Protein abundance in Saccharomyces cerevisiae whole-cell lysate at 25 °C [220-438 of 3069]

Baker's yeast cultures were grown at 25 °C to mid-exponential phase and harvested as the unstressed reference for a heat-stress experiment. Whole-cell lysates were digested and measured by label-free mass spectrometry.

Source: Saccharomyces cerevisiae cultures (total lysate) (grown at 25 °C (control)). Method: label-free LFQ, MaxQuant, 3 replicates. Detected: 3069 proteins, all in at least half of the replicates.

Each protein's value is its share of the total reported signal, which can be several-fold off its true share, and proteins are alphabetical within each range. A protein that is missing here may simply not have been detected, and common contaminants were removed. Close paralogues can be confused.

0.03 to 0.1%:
* AAT2, Aspartate aminotransferase, cytoplasmic
* ABP1, Actin-binding protein
* ACB1, Acyl-CoA-binding protein
* ACH1, Acetyl-CoA hydrolase
* ADE1, Phosphoribosylaminoimidazole-succinocarboxamide synthase
* ADE12, Adenylosuccinate synthetase
* ADE13, Adenylosuccinate lyase
* ADE16, Bifunctional purine biosynthesis protein ADE16
* ADE2, Phosphoribosylaminoimidazole carboxylase
* ADE4, Amidophosphoribosyltransferase
* ADH3, Alcohol dehydrogenase 3, mitochondrial
* ADH6, NADP-dependent alcohol dehydrogenase 6
* ALD4, Potassium-activated aldehyde dehydrogenase, mitochondrial
* APE2, Aminopeptidase 2, mitochondrial
* APE3, Aminopeptidase Y
* ARA1, D-arabinose dehydrogenase [NAD(P)+] heavy chain
* ARB1, ABC transporter ATP-binding protein ARB1
* ARO2, Chorismate synthase ARO2
* ARO3, Phospho-2-dehydro-3-deoxyheptonate aldolase, phenylalanine-inhibited
* ARX1, Probable metalloprotease ARX1
* ASN1, Asparagine synthetase [glutamine-hydrolyzing] 1
* ATP5, ATP synthase subunit 5, mitochondrial
* BFR1, Nuclear segregation protein BFR1
* CAR2, Ornithine aminotransferase
* CBR1, NADH-cytochrome b5 reductase 1
* CCT2, T-complex protein 1 subunit beta
* CCT3, T-complex protein 1 subunit gamma
* CCT4, T-complex protein 1 subunit delta
* CCT5, T-complex protein 1 subunit epsilon
* CCT6, T-complex protein 1 subunit zeta
* CCT7, T-complex protein 1 subunit eta
* CDC3, Cell division control protein 3
* CHA1, Catabolic L-serine/threonine dehydratase
* CMD1, Calmodulin
* CMS1, Protein CMS1
* COP1, Coatomer subunit alpha
* COR1, Cytochrome b-c1 complex subunit 1, mitochondrial
* CPA2, Carbamoyl phosphate synthase arginine-specific large chain
* CPR6, Peptidyl-prolyl cis-trans isomerase CPR6
* CRM1, Exportin-1
* DAK1, Dihydroxyacetone kinase 1
* DLD3, D-2-hydroxyglutarate--pyruvate transhydrogenase DLD3
* DPM1, Dolichol-phosphate mannosyltransferase
* DYS1, Deoxyhypusine synthase
* EDE1, EH domain-containing and endocytosis protein 1
* ERG11, Lanosterol 14-alpha demethylase CYP51
* ERG9, Squalene synthase ERG9
* ETT1, Enhancer of translation termination 1
* FAA1, Long-chain-fatty-acid--CoA ligase 1
* FAA4, Long-chain-fatty-acid--CoA ligase 4
* FPR1, FK506-binding protein 1
* FSH1, Family of serine hydrolases 1
* FUN12, Eukaryotic translation initiation factor 5B
* FUR1, Uracil phosphoribosyltransferase
* GAR1, H/ACA ribonucleoprotein complex subunit GAR1
* GAS1, 1,3-beta-glucanosyltransferase GAS1
* GCD11, Eukaryotic translation initiation factor 2 subunit gamma
* GCN20, Protein GCN20
* GDI1, Rab GDP-dissociation inhibitor
* GET3, ATPase GET3
* GFA1, Glutamine--fructose-6-phosphate aminotransferase [isomerizing]
* GLC7, Serine/threonine-protein phosphatase PP1-2
* GLN1, Glutamine synthetase
* GLN4, Glutamine--tRNA ligase
* GLR1, Glutathione reductase
* GPD1, Glycerol-3-phosphate dehydrogenase [NAD(+)] 1
* GPD2, Glycerol-3-phosphate dehydrogenase [NAD(+)] 2, mitochondrial
* GPH1, Glycogen phosphorylase
* GSF2, Glucose-signaling factor 2
* GUK1, Guanylate kinase
* HCR1, Eukaryotic translation initiation factor 3 subunit J
* HEF3, Elongation factor 3B
* HIS7, Imidazole glycerol phosphate synthase hisHF
* HMO1, High mobility group protein 1
* HOM2, Aspartate-semialdehyde dehydrogenase
* HSP82, ATP-dependent molecular chaperone HSP82
* HTA2/HTA1, Histone H2A.2
* IDH1, Isocitrate dehydrogenase [NAD] subunit 1, mitochondrial
* IDH2, Isocitrate dehydrogenase [NAD] subunit 2, mitochondrial
* IDP1, Isocitrate dehydrogenase [NADP], mitochondrial
* ILV1, Threonine dehydratase, mitochondrial
* ILV2, Acetolactate synthase catalytic subunit, mitochondrial
* ILV6, Acetolactate synthase small subunit, mitochondrial
* IMD4, Inosine-5'-monophosphate dehydrogenase 4
* KAP95, Importin subunit beta-1
* KES1, Oxysterol-binding protein homolog 4
* KGD1, 2-oxoglutarate dehydrogenase, mitochondrial
* KRE2, Glycolipid 2-alpha-mannosyltransferase
* KTR1, Alpha-1,2 mannosyltransferase KTR1
* LAT1, Dihydrolipoyllysine-residue acetyltransferase component of pyruvate dehydrogenase complex, mitochondrial
* LEU9, 2-isopropylmalate synthase 2, mitochondrial
* LPD1, Dihydrolipoyl dehydrogenase, mitochondrial
* LSG1, Large subunit GTPase 1
* MAE1, NAD-dependent malic enzyme, mitochondrial
* MAP1, Methionine aminopeptidase 1
* MDN1, Midasin
* MIS1, C-1-tetrahydrofolate synthase, mitochondrial
* MVD1, Diphosphomevalonate decarboxylase
* NAP1, Nucleosome assembly protein
* NCL1, Multisite-specific tRNA:(cytosine-C(5))-methyltransferase
* NDE1, External NADH-ubiquinone oxidoreductase 1, mitochondrial
* NIP1, Eukaryotic translation initiation factor 3 subunit C
* NOG1, Nucleolar GTP-binding protein 1
* NOP1, rRNA 2'-O-methyltransferase fibrillarin
* NPL3, Serine/arginine (SR)-type shuttling mRNA binding protein NPL3
* NSR1, Nuclear localization sequence-binding protein
* NTF2, Nuclear transport factor 2
* NUG1, Nuclear GTP-binding protein NUG1
* PAA1, Polyamine N-acetyltransferase 1
* PDA1, Pyruvate dehydrogenase E1 component subunit alpha, mitochondrial
* PDB1, Pyruvate dehydrogenase E1 component subunit beta, mitochondrial
* PFY1, Profilin
* PGM1, Phosphoglucomutase 1
* PGM2, Phosphoglucomutase 2
* PMI40, Mannose-6-phosphate isomerase
* PNC1, Nicotinamidase
* PRO2, Gamma-glutamyl phosphate reductase
* PRO3, Pyrroline-5-carboxylate reductase
* PRP43, Pre-mRNA-splicing factor ATP-dependent RNA helicase PRP43
* PRT1, Eukaryotic translation initiation factor 3 subunit B
* PST2, Protoplast secreted protein 2
* PYC2, Pyruvate carboxylase 2
* PYP1, Polyol phosphate phosphatase PYP1
* QRI1, UDP-N-acetylglucosamine pyrophosphorylase
* RBG1, Ribosome-interacting GTPase 1
* RLI1, Translation initiation factor RLI1
* RNA1, Ran GTPase-activating protein 1
* RNR1, Ribonucleoside-diphosphate reductase large chain 1
* RNR4, Ribonucleoside-diphosphate reductase small chain 2
* RPA135, DNA-directed RNA polymerase I subunit RPA135
* RPA190, DNA-directed RNA polymerase I subunit RPA190
* RPB2, DNA-directed RNA polymerase II subunit RPB2
* RPL11B/RPL11A, Large ribosomal subunit protein uL5B
* RPL13B/RPL13A, Large ribosomal subunit protein eL13B
* RPL16B, Large ribosomal subunit protein uL13B
* RPL25, Large ribosomal subunit protein uL23
* RPL6A, Large ribosomal subunit protein eL6A
* RPL6B, Large ribosomal subunit protein eL6B
* RPN1, 26S proteasome regulatory subunit RPN1
* RPN8, 26S proteasome regulatory subunit RPN8
* RPO21, DNA-directed RNA polymerase II subunit RPB1
* RPP2A, Large ribosomal subunit protein P2A
* RPP2B, Large ribosomal subunit protein P2B
* RPS18B/RPS18A, Small ribosomal subunit protein uS13B
* RPS26B/RPS26A, Small ribosomal subunit protein eS26B
* RPS28A/RPS28B, Small ribosomal subunit protein eS28A
* RPS4B/RPS4A, Small ribosomal subunit protein eS4B
* RRP5, rRNA biogenesis protein RRP5
* RTN1, Reticulon-like protein 1
* RVB1, RuvB-like protein 1
* SAC1, Phosphatidylinositol-3-phosphatase SAC1
* SAC6, Fimbrin
* SAM4, Homocysteine S-methyltransferase 2
* SAR1, Small COPII coat GTPase SAR1
* SBP1, Single-stranded nucleic acid-binding protein
* SCS2, Vesicle-associated membrane protein-associated protein SCS2
* SDH1, Succinate dehydrogenase [ubiquinone] flavoprotein subunit, mitochondrial
* SEC13, Protein transport protein SEC13
* SEC23, Protein transport protein SEC23
* SEC26, Coatomer subunit beta
* SEC27, Coatomer subunit beta'
* SEC31, Protein transport protein SEC31
* SEC63, Protein translocation protein SEC63
* SGT2, Small glutamine-rich tetratricopeptide repeat-containing protein 2
* SHM1, Serine hydroxymethyltransferase, mitochondrial
* SIS1, Protein SIS1
* SNF12, Transcription regulatory protein SNF12
* SOD2, Superoxide dismutase [Mn], mitochondrial
* SPE3, Spermidine synthase SPE3
* SPT16, FACT complex subunit SPT16
* SRP1, Importin subunit alpha
* SSD1, Protein SSD1
* SUI1, Eukaryotic translation initiation factor eIF-1
* SUI2, Eukaryotic translation initiation factor 2 subunit alpha
* SUP35, Eukaryotic peptide chain release factor GTP-binding subunit
* SVF1, Ceramide-binding protein SVF1
* TAL1, Transaldolase
* TCB3, Tricalbin-3
* TCP1, T-complex protein 1 subunit alpha
* THS1, Threonine--tRNA ligase, cytoplasmic
* TIF3, Eukaryotic translation initiation factor 4B
* TIF34, Eukaryotic translation initiation factor 3 subunit I
* TIF35, Eukaryotic translation initiation factor 3 subunit G
* TIF5, Eukaryotic translation initiation factor 5
* TIF6, Eukaryotic translation initiation factor 6
* TOM22, Mitochondrial import receptor subunit TOM22
* TOM70, Mitochondrial import receptor subunit TOM70
* TPA1, Prolyl 3,4-dihydroxylase TPA1
* TPS1, Alpha,alpha-trehalose-phosphate synthase [UDP-forming] 56 kDa subunit
* TRX1, Thioredoxin-1
* UGP1, UTP--glucose-1-phosphate uridylyltransferase
* URA7, CTP synthase 1
* VMA13, V-type proton ATPase subunit H
* VPH1, V-type proton ATPase subunit a, vacuolar isoform
* VPS1, Vacuolar protein sorting-associated protein 1
* WBP1, Dolichyl-diphosphooligosaccharide--protein glycosyltransferase subunit WBP1
* WRS1, Tryptophan--tRNA ligase, cytoplasmic
* XRN1, 5'-3' exoribonuclease 1
* YCP4, Flavoprotein-like protein YCP4
* YDJ1, Mitochondrial protein import protein MAS5
* YGR054W, Eukaryotic translation initiation factor 2A
* YMR099C, Glucose-6-phosphate 1-epimerase
* YMR226C, NADP-dependent 3-hydroxy acid dehydrogenase
* YNL247W, Cysteine--tRNA ligase
* YPR1, Aldehyde reductase YPR1
* YRB1, Ran-specific GTPase-activating protein 1
* ZPR1, Zinc finger chaperone ZPR1
* ZWF1, Glucose-6-phosphate 1-dehydrogenase

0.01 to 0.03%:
* CCS1, Superoxide dismutase 1 copper chaperone
* ERB1, Ribosome biogenesis protein ERB1
* HAP1, Heme-responsive zinc finger transcription factor HAP1
* HIS1, ATP phosphoribosyltransferase
* NOP2, 25S rRNA (cytosine(2870)-C(5))-methyltransferase
* PRD1, Saccharolysin
* REG1, Resistance to glucose repression protein 1
* RPN6, 26S proteasome regulatory subunit RPN6
* RPT6, 26S proteasome regulatory subunit 8 homolog
* SEC7, ADP-ribosylation factor guanine nucleotide-exchange factor SEC7
* URA5, Orotate phosphoribosyltransferase 1